Pseudomonas aeruginosa Putative chaperone (PA14_28920)

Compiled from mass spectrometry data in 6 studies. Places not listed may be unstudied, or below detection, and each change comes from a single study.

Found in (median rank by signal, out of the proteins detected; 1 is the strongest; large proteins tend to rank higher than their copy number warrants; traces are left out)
- cultured cells — rank 1600 of 2700 (4 studies, 690 to 1900)

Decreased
- Pseudomonas aeruginosa PA14 cells grown in metal-replete chemically defined medium | 10 µM calprotectin vs untreated | 2x (n=5)

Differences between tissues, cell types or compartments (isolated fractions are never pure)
- Pseudomonas aeruginosa UCBPP-PA14 cells grown in minimal medium | polyphosphate granule-enriched pellet vs whole cell lysate | quantified only in Granule pellet (n=2)